## Os08g0224200 YTH domain-containing family protein in Oryza sativa [A0A0P0XD36]

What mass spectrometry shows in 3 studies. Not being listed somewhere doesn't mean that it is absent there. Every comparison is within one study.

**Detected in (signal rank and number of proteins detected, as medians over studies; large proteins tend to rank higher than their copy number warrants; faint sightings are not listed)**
shoot | #1600 of 4300 (1 study)
shoot (Oryza sativa with Rhizoctonia solani) | #1600 of 4300 (1 study)
seed | #3600 of 6000 (1 study)
leaf | #5500 of 9100 (2 studies, 4300 to 6600)